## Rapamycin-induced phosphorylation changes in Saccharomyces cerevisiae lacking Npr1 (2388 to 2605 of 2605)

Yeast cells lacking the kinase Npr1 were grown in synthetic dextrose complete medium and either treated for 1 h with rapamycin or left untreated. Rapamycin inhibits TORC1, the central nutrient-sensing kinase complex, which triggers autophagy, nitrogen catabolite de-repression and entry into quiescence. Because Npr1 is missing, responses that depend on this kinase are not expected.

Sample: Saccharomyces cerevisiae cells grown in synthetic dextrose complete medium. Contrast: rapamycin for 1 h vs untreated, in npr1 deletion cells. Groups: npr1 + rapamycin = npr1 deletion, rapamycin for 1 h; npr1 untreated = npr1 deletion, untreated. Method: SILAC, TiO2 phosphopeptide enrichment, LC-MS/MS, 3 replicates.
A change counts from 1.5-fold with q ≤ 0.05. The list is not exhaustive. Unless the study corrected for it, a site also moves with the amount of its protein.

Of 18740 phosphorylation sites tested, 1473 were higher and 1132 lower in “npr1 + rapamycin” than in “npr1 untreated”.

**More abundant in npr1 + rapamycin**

| symbol | site | accession | description | factor | consistent replicates |
| --- | --- | --- | --- | --- | --- |
| BEM2 | S303 | P39960 | GTPase-activating protein BEM2/IPL2 | 1.6× | 3/3 |
| BUD14 | S107 | P27637 | Bud site selection protein 14 | 1.6× | 3/3 |
| SFP1 | S136 | P32432 | Transcription factor SFP1 | 1.6× | 2/2 |
| BST1 | S8 | P43571 | GPI inositol-deacylase | 1.6× | 3/3 |
| TPS2 | S890 | P31688 | Trehalose-phosphatase | 1.6× | 3/3 |
| NSG2 | S90 | P53898 | Protein NSG2 | 1.6× | 3/3 |
| CKB1 | S111 | P43639 | Casein kinase II subunit beta | 1.6× | 3/3 |
| YER079W | S164 | P40052 | Uncharacterized protein YER079W | 1.6× | 3/3 |
| EDE1 | S1326 | P34216 | EH domain-containing and endocytosis protein 1 | 1.6× | 3/3 |
| SAC3 | S1293 | P46674 | Nuclear mRNA export protein SAC3 | 1.6× | 3/3 |
| YCK3 | T380 | P39962 | Casein kinase I homolog 3 | 1.6× | 3/3 |
| BUL1 | T107 | P48524 | Ubiquitin ligase-binding protein BUL1 | 1.6× | 3/3 |
| ENT3 | T320 | P47160 | Epsin-3 | 1.6× | 3/3 |
| LAM6 | S78 | Q08001 | Membrane-anchored lipid-binding protein LAM6 | 1.6× | 2/2 |
| YFR016C | S211 | P43597 | Uncharacterized protein YFR016C | 1.6× | 3/3 |
| PCT1 | S346 | P13259 | Choline-phosphate cytidylyltransferase | 1.6× | 3/3 |
| GZF3 | S92 | P42944 | Protein GZF3 | 1.6× | 3/3 |
| OPT1 | T51 | P40897 | Oligopeptide transporter 1 | 1.6× | 3/3 |
| DCS2 | S341 | Q12123 | Inactive diphosphatase DCS2 | 1.6× | 3/3 |
| SPT23 | T476 | P35210 | Protein SPT23 | 1.6× | 2/2 |
| IRA2 | S967 | P19158 | Inhibitory regulator protein IRA2 | 1.6× | 3/3 |
| SAC7 | T458 | P17121 | GTPase-activating protein SAC7 | 1.6× | 2/2 |
| SET1 | T875 | P38827 | Histone-lysine N-methyltransferase, H3 lysine-4 specific | 1.6× | 3/3 |
| BRE5 | T336 | P53741 | UBP3-associated protein BRE5 | 1.6× | 3/3 |
| QDR3 | T371 | P38227 | Quinidine resistance protein 3 | 1.6× | 3/3 |
| YLR257W | S137 | Q06146 | Uncharacterized protein YLR257W | 1.6× | 3/3 |
| MFB1 | S333 | Q04922 | Mitochondrial F-box protein MFB1 | 1.6× | 3/3 |
| RTG3 | S142 | P38165 | Retrograde regulation protein 3 | 1.6× | 3/3 |
| YBR138C | S198 | P38277 | Uncharacterized protein YBR138C | 1.6× | 3/3 |
| GLN3 | T688 | P18494 | Nitrogen regulatory protein GLN3 | 1.6× | 2/2 |
| UBR1 | S1196 | P19812 | E3 ubiquitin-protein ligase UBR1 | 1.6× | 2/2 |
| NST1 | T340 | P53935 | Stress response protein NST1 | 1.6× | 3/3 |
| YLR257W | S139 | Q06146 | Uncharacterized protein YLR257W | 1.6× | 3/3 |
| SWI5 | S488 | P08153 | Transcriptional factor SWI5 | 1.6× | 3/3 |
| ZRG8 | S522 | P40021 | Zinc-regulated protein 8 | 1.6× | 3/3 |
| MRT4 | S184 | P33201 | Ribosome assembly factor MRT4 | 1.6× | 3/3 |
| ICS2 | S33 | P38284 | Increased copper sensitivity protein 2 | 1.6× | 3/3 |
| ESL2 | S126 | P36168 | EST/SMG-like protein 2 | 1.6× | 2/2 |
| OCA5 | S535 | P38738 | Oxidant-induced cell-cycle arrest protein 5 | 1.6× | 3/3 |
| MOB1 | T46 | P40484 | DBF2 kinase activator protein MOB1 | 1.6× | 3/3 |
| TAX4 | S292 | P47030 | Protein TAX4 | 1.6× | 3/3 |
| RGA2 | S204 | Q06407 | Rho-type GTPase-activating protein 2 | 1.6× | 2/2 |
| SNF2 | S716 | P22082 | Transcription regulatory protein SNF2 | 1.6× | 3/3 |
| SPT2 | S193 | P06843 | Protein SPT2 | 1.6× | 3/3 |
| MSS51 | S51 | P32335 | Protein MSS51, mitochondrial | 1.6× | 3/3 |
| SND1 | S521 | Q04007 | SRP-independent targeting protein 1 | 1.6× | 2/2 |
| SEC31 | S836 | P38968 | Protein transport protein SEC31 | 1.6× | 3/3 |
| PKH3 | S676 | Q03306 | Serine/threonine-protein kinase PKH3 | 1.6× | 3/3 |
| MKS1 | S239 | P34072 | Negative regulator of RAS-cAMP pathway | 1.6× | 3/3 |
| ERT1 | T3 | P38140 | Transcription activator of gluconeogenesis ERT1 | 1.6× | 3/3 |
| DSF2 | S205 | P38213 | Protein DSF2 | 1.6× | 3/3 |
| MSN2 | S428 | P33748 | Zinc finger protein MSN2 | 1.6× | 3/3 |
| NUP159 | S761 | P40477 | Nucleoporin NUP159 | 1.6× | 3/3 |
| OPI1 | T51 | P21957 | Transcriptional repressor OPI1 | 1.6× | 3/3 |
| RCN2 | S110 | Q12044 | Regulator of calcineurin 2 | 1.6× | 3/3 |
| FAB1 | S1713 | P34756 | 1-phosphatidylinositol 3-phosphate 5-kinase FAB1 | 1.6× | 3/3 |
| SYP1 | S311 | P25623 | Suppressor of yeast profilin deletion | 1.6× | 3/3 |
| PAM1 | S395 | P37304 | Protein PAM1 | 1.6× | 3/3 |
| TAF12 | T372 | Q03761 | SAGA complex/transcription factor TFIID complex subunit TAF12 | 1.6× | 2/2 |
| BUD22 | S5 | Q04347 | Bud site selection protein 22 | 1.6× | 3/3 |
| SSP120 | T212 | P39931 | Protein SSP120 | 1.6× | 3/3 |
| YMR124W | T210 | P39523 | Uncharacterized protein YMR124W | 1.6× | 3/3 |
| DSF2 | S323 | P38213 | Protein DSF2 | 1.6× | 3/3 |
| BZZ1 | S554 | P38822 | Protein BZZ1 | 1.6× | 3/3 |
| DNF3 | S1593 | Q12674 | Probable phospholipid-transporting ATPase DNF3 | 1.6× | 2/2 |
| MBF1 | S143 | O14467 | Multiprotein-bridging factor 1 | 1.6× | 3/3 |
| AGE1 | S463 | Q04412 | ADP-ribosylation factor GTPase-activating protein effector protein 1 | 1.6× | 3/3 |
| AIM3 | S463 | P38266 | Altered inheritance of mitochondria protein 3 | 1.6× | 2/2 |
| CTR1 | S303 | P49573 | Copper transport protein CTR1 | 1.6× | 3/3 |
| SOL1 | S72 | P50278 | 6-phosphogluconolactonase-like protein 1 | 1.6× | 2/2 |
| RTN2 | S242 | Q12443 | Reticulon-like protein 2 | 1.6× | 3/3 |
| VHS3 | S264 | Q08438 | Phosphopantothenoylcysteine decarboxylase subunit VHS3 | 1.6× | 2/2 |
| TFG1 | S198 | P41895 | Transcription initiation factor IIF subunit alpha | 1.6× | 3/3 |
| UGP1 | S38 | P32861 | UTP--glucose-1-phosphate uridylyltransferase | 1.6× | 2/2 |
| WAR1 | S207 | Q03631 | Weak acid resistance protein 1 | 1.6× | 3/3 |
| XRN1 | S1501 | P22147 | 5'-3' exoribonuclease 1 | 1.6× | 2/2 |
| ARG1 | T173 | P22768 | Argininosuccinate synthase | 1.6× | 2/2 |
| ISF1 | S284 | P32488 | Increasing suppression factor 1 | 1.6× | 3/3 |
| VSB1 | S102 | P53273 | Vacuolar basic amino acid transporter VSB1 | 1.6× | 3/3 |
| AKL1 | S1048 | P38080 | Serine/threonine-protein kinase AKL1 | 1.6× | 3/3 |
| GIS1 | S747 | Q03833 | Transcriptional activator/repressor GIS1 | 1.6× | 3/3 |
| HOS3 | S516 | Q02959 | Histone deacetylase HOS3 | 1.6× | 3/3 |
| HER1 | T128 | Q12276 | HMG2-induced ER-remodeling protein 1 | 1.6× | 3/3 |
| NAB6 | S1040 | Q03735 | RNA-binding protein NAB6 | 1.6× | 2/2 |
| PSK1 | S1013 | P31374 | Serine/threonine-protein kinase PSK1 | 1.6× | 2/2 |
| BRE4 | S433 | Q07660 | Protein BRE4 | 1.6× | 2/2 |
| TPO2 | T47 | P53283 | Polyamine transporter 2 | 1.6× | 3/3 |
| CCC1 | S29 | P47818 | Protein CCC1 | 1.6× | 3/3 |
| NAP1 | S82 | P25293 | Nucleosome assembly protein | 1.6× | 3/3 |
| CMK2 | S443 | P22517 | Calcium/calmodulin-dependent protein kinase II | 1.6× | 2/2 |
| TFG1 | T200 | P41895 | Transcription initiation factor IIF subunit alpha | 1.6× | 3/3 |
| HLJ1 | S177 | P48353 | Protein HLJ1 | 1.6× | 3/3 |
| DOT6 | S46 | P40059 | Transcriptional regulatory protein DOT6 | 1.6× | 3/3 |
| YPR089W | S821 | O13585 | Dilute domain-containing protein YPR089W | 1.6× | 3/3 |
| ZRG8 | S407 | P40021 | Zinc-regulated protein 8 | 1.6× | 3/3 |
| RRP6 | T520 | Q12149 | Exosome complex exonuclease RRP6 | 1.6× | 3/3 |
| YTA6 | S278 | P40328 | Probable 26S proteasome subunit YTA6 | 1.6× | 3/3 |
| SSH4 | S90 | P32343 | Protein SSH4 | 1.6× | 2/2 |
| KIN82 | T261 | P25341 | Serine/threonine-protein kinase KIN82 | 1.6× | 3/3 |
| ICS2 | S122 | P38284 | Increased copper sensitivity protein 2 | 1.6× | 3/3 |
| SIZ1 | T812 | Q04195 | E3 SUMO-protein ligase SIZ1 | 1.5× | 3/3 |
| SPC72 | T456 | P39723 | Gamma tubulin complex adapter SPC72 | 1.5× | 2/2 |
| JIP4 | S323 | Q03361 | Uncharacterized protein JIP4 | 1.5× | 3/3 |
| DOA4 | S496 | P32571 | Ubiquitin carboxyl-terminal hydrolase 4 | 1.5× | 3/3 |
| VAC14 | T351 | Q06708 | Vacuole morphology and inheritance protein 14 | 1.5× | 3/3 |
| NEW1 | S1181 | Q08972 | [NU+] prion formation protein 1 | 1.5× | 3/3 |
| YEL043W | S529 | P32618 | Uncharacterized protein YEL043W | 1.5× | 3/3 |
| IRS4 | S198 | P36115 | Increased rDNA silencing protein 4 | 1.5× | 3/3 |
| VPS27 | T159 | P40343 | Vacuolar protein sorting-associated protein 27 | 1.5× | 2/2 |
| SPT2 | S173 | P06843 | Protein SPT2 | 1.5× | 3/3 |
| IGD1 | S96 | P43598 | Inhibitor of glycogen debranching 1 | 1.5× | 3/3 |
| SAP190 | S864 | P36123 | SIT4-associating protein SAP190 | 1.5× | 3/3 |
| SCD5 | S564 | P34758 | Protein SCD5 | 1.5× | 3/3 |
| GSY2 | S467 | P27472 | Glycogen [starch] synthase isoform 2 | 1.5× | 3/3 |
| HOT1 | S129 | Q03213 | High-osmolarity-induced transcription protein 1 | 1.5× | 2/2 |
| BCK1 | S342 | Q01389 | Serine/threonine-protein kinase BCK1/SLK1/SSP31 | 1.5× | 3/3 |
| PEP12 | S206 | P32854 | Syntaxin PEP12 | 1.5× | 3/3 |
| BUD2 | S1071 | P33314 | Inhibitory regulator protein BUD2/CLA2 | 1.5× | 3/3 |
| SWA2 | S333 | Q06677 | Auxilin-like clathrin uncoating factor SWA2 | 1.5× | 2/2 |
| YJL163C | S68 | P46996 | Uncharacterized membrane protein YJL163C | 1.5× | 3/3 |
| MAM3 | S527 | Q12296 | Protein MAM3 | 1.5× | 3/3 |
| MYO2 | S854 | P19524 | Myosin-2 | 1.5× | 2/2 |
| DCP2 | T677 | P53550 | m7GpppN-mRNA hydrolase | 1.5× | 3/3 |
| RTN2 | S246 | Q12443 | Reticulon-like protein 2 | 1.5× | 2/2 |
| ROM2 | S628 | P51862 | RHO1 GDP-GTP exchange protein 2 | 1.5× | 3/3 |
| AKL1 | T603 | P38080 | Serine/threonine-protein kinase AKL1 | 1.5× | 2/2 |
| LDB19 | S599 | Q12502 | Protein LDB19 | 1.5× | 3/3 |
| VPS54 | S69 | Q12071 | Vacuolar protein sorting-associated protein 54 | 1.5× | 3/3 |
| ARC35 | T155 | P53731 | Actin-related protein 2/3 complex subunit 2 | 1.5× | 2/2 |
| FRK1 | S735 | Q03002 | Fatty acyl-CoA synthetase and RNA processing-associated kinase 1 | 1.5× | 3/3 |
| ZAP1 | S515 | P47043 | Zinc-responsive transcriptional regulator ZAP1 | 1.5× | 3/3 |
| RIA1 | T483 | P53893 | Ribosome assembly protein 1 | 1.5× | 3/3 |
| MET4 | S528 | P32389 | Transcriptional activator of sulfur metabolism MET4 | 1.5× | 2/2 |
| NAB6 | T1069 | Q03735 | RNA-binding protein NAB6 | 1.5× | 3/3 |
| FRK1 | S335 | Q03002 | Fatty acyl-CoA synthetase and RNA processing-associated kinase 1 | 1.5× | 3/3 |
| EXP1 | S83 | Q07541 | ER export of PMA1 protein 1 | 1.5× | 3/3 |
| RDI1 | S5 | Q12434 | Rho GDP-dissociation inhibitor | 1.5× | 3/3 |
| MSN4 | S533 | P33749 | Zinc finger protein MSN4 | 1.5× | 2/2 |
| MBF1 | T8 | O14467 | Multiprotein-bridging factor 1 | 1.5× | 3/3 |
| PKH2 | S51 | Q12236 | Serine/threonine-protein kinase PKH2 | 1.5× | 3/3 |
| SLF1 | S36 | Q12034 | Protein SLF1 | 1.5× | 2/2 |
| MTC1 | S165 | P47018 | Maintenance of telomere capping protein 1 | 1.5× | 3/3 |
| SER33 | S12 | P40510 | D-3-phosphoglycerate dehydrogenase 2 | 1.5× | 3/3 |
| UBP9 | S7 | P39967 | Ubiquitin carboxyl-terminal hydrolase 9 | 1.5× | 2/2 |
| STE20 | S456 | Q03497 | Serine/threonine-protein kinase STE20 | 1.5× | 3/3 |
| UBP3 | S400 | Q01477 | Ubiquitin carboxyl-terminal hydrolase 3 | 1.5× | 3/3 |
| SEC16 | S1602 | P48415 | COPII coat assembly protein SEC16 | 1.5× | 3/3 |
| MID2 | S372 | P36027 | Cell wall integrity sensor MID2 | 1.5× | 2/2 |
| CST6 | S396 | P40535 | ATF/CREB activator 2 | 1.5× | 3/3 |
| RSP5 | S222 | P39940 | E3 ubiquitin-protein ligase RSP5 | 1.5× | 3/3 |
| VSB1 | S149 | P53273 | Vacuolar basic amino acid transporter VSB1 | 1.5× | 3/3 |
| ZRG8 | S670 | P40021 | Zinc-regulated protein 8 | 1.5× | 3/3 |
| BBC1 | S893 | P47068 | Myosin tail region-interacting protein MTI1 | 1.5× | 2/2 |
| CAJ1 | T137 | P39101 | Protein CAJ1 | 1.5× | 3/3 |
| RIM15 | S700 | P43565 | Serine/threonine-protein kinase RIM15 | 1.5× | 3/3 |
| AIM44 | S428 | Q99299 | Altered inheritance of mitochondria protein 44 | 1.5× | 3/3 |
| HMG1 | T552 | P12683 | 3-hydroxy-3-methylglutaryl-coenzyme A reductase 1 | 1.5× | 3/3 |
| CST6 | S407 | P40535 | ATF/CREB activator 2 | 1.5× | 2/2 |
| RET2 | T277 | P43621 | Coatomer subunit delta | 1.5× | 3/3 |
| SDS24 | S470 | P38314 | Protein SDS24 | 1.5× | 3/3 |
| MON1 | S130 | P53129 | Vacuolar fusion protein MON1 | 1.5× | 3/3 |
| SLA1 | T818 | P32790 | Actin cytoskeleton-regulatory complex protein SLA1 | 1.5× | 3/3 |
| NCL1 | T426 | P38205 | Multisite-specific tRNA:(cytosine-C(5))-methyltransferase | 1.5× | 3/3 |
| QDR2 | S6 | P40474 | Quinidine resistance protein 2 | 1.5× | 3/3 |
| REB1 | T277 | P21538 | DNA-binding protein REB1 | 1.5× | 2/2 |
| STM1 | S229 | P39015 | Suppressor protein STM1 | 1.5× | 3/3 |
| PKH2 | S686 | Q12236 | Serine/threonine-protein kinase PKH2 | 1.5× | 3/3 |
| EIS1 | S401 | Q05050 | Eisosome protein 1 | 1.5× | 3/3 |
| YTA6 | S255 | P40328 | Probable 26S proteasome subunit YTA6 | 1.5× | 2/2 |
| YPK1 | S170 | P12688 | Serine/threonine-protein kinase YPK1 | 1.5× | 2/2 |
| KEL1 | S1085 | P38853 | Kelch repeat-containing protein 1 | 1.5× | 2/2 |
| ICS2 | S176 | P38284 | Increased copper sensitivity protein 2 | 1.5× | 3/3 |
| ELC1 | S26 | Q03071 | Elongin-C | 1.5× | 3/3 |
| CAJ1 | S136 | P39101 | Protein CAJ1 | 1.5× | 3/3 |
| LDB19 | T619 | Q12502 | Protein LDB19 | 1.5× | 3/3 |
| SSD1 | S491 | P24276 | Protein SSD1 | 1.5× | 2/2 |
| AIM3 | T471 | P38266 | Altered inheritance of mitochondria protein 3 | 1.5× | 3/3 |
| RDI1 | S9 | Q12434 | Rho GDP-dissociation inhibitor | 1.5× | 3/3 |
| CRZ1 | S409 | P53968 | Transcriptional regulator CRZ1 | 1.5× | 3/3 |
| SAP185 | S906 | P40856 | SIT4-associating protein SAP185 | 1.5× | 3/3 |
| BUG1 | S62 | Q12191 | Binder of USO1 and GRH1 protein 1 | 1.5× | 3/3 |
| YOR1 | S851 | P53049 | Oligomycin resistance ATP-dependent permease YOR1 | 1.5× | 3/3 |
| KCS1 | S580 | Q12494 | Inositol hexakisphosphate kinase 1 | 1.5× | 3/3 |
| PAN1 | S744 | P32521 | Actin cytoskeleton-regulatory complex protein PAN1 | 1.5× | 3/3 |
| SUP35 | T206 | P05453 | Eukaryotic peptide chain release factor GTP-binding subunit | 1.5× | 2/2 |
| SCD6 | S163 | P45978 | Protein SCD6 | 1.5× | 3/3 |
| STE20 | S492 | Q03497 | Serine/threonine-protein kinase STE20 | 1.5× | 3/3 |
| PAH1 | S774 | P32567 | Phosphatidic acid phosphohydrolase 1 | 1.5× | 3/3 |
| OCA4 | S291 | P25366 | Protein OCA4 | 1.5× | 3/3 |
| TPO3 | T107 | Q06451 | Polyamine transporter 3 | 1.5× | 3/3 |
| SCT1 | S641 | P32784 | Glycerol-3-phosphate O-acyltransferase 1 | 1.5× | 3/3 |
| SSE1 | T686 | P32589 | Heat shock protein homolog SSE1 | 1.5× | 3/3 |
| AQY3 | S98 | P43549 | Aquaglycerol porin AQY3 | 1.5× | 2/2 |
| BIR1 | S819 | P47134 | Chromosomal passenger complex protein BIR1 | 1.5× | 3/3 |
| PKH1 | S530 | Q03407 | Serine/threonine-protein kinase PKH1 | 1.5× | 3/3 |
| YIL077C | S173 | P40508 | PUP1 protein homolog | 1.5× | 2/2 |
| EFR3 | S700 | Q03653 | Protein EFR3 | 1.5× | 2/2 |
| GYL1 | S95 | Q04322 | Probable GTPase-activating protein GYL1 | 1.5× | 3/3 |
| AFI1 | S743 | Q99222 | ARF3-interacting protein 1 | 1.5× | 3/3 |
| YBR138C | S241 | P38277 | Uncharacterized protein YBR138C | 1.5× | 3/3 |
| ECM22 | S3 | Q05958 | Sterol regulatory element-binding protein ECM22 | 1.5× | 3/3 |
| CDC33 | S28 | P07260 | Eukaryotic translation initiation factor 4E | 1.5× | 3/3 |
| HEL2 | S362 | Q05580 | E3 ubiquitin-protein ligase HEL2 | 1.5× | 3/3 |
| YSP2 | S186 | Q06681 | Membrane-anchored lipid-binding protein YSP2 | 1.5× | 2/2 |
| SHE3 | S348 | P38272 | SWI5-dependent HO expression protein 3 | 1.5× | 3/3 |
| PSY4 | S413 | P38193 | Serine/threonine-protein phosphatase 4 regulatory subunit 2 | 1.5× | 3/3 |
| GLO3 | S222 | P38682 | ADP-ribosylation factor GTPase-activating protein GLO3 | 1.5× | 3/3 |
| CDC24 | T106 | P11433 | Cell division control protein 24 | 1.5× | 3/3 |
| DAL81 | S6 | P21657 | Transcriptional activator protein DAL81 | 1.5× | 3/3 |
| RAV1 | S1252 | P47104 | Regulator of V-ATPase in vacuolar membrane protein 1 | 1.5× | 3/3 |
| RCN2 | S188 | Q12044 | Regulator of calcineurin 2 | 1.5× | 3/3 |
| POR1 | S2 | P04840 | Non-selective voltage-gated ion channel 1 | 1.5× | 3/3 |
| CDH1 | T157 | P53197 | APC/C activator protein CDH1 | 1.5× | 3/3 |
| NNF2 | S437 | P53253 | Protein NNF2 | 1.5× | 2/2 |
| DGR2 | S96 | P32330 | 2-deoxy-glucose resistant protein 2 | 1.5× | 3/3 |
| SSK2 | S1444 | P53599 | MAP kinase kinase kinase SSK2 | 1.5× | 2/2 |
| BFA1 | S306 | P47113 | Mitotic check point protein BFA1 | 1.5× | 3/3 |
| CHS5 | S573 | Q12114 | Chitin biosynthesis protein CHS5 | 1.5× | 3/3 |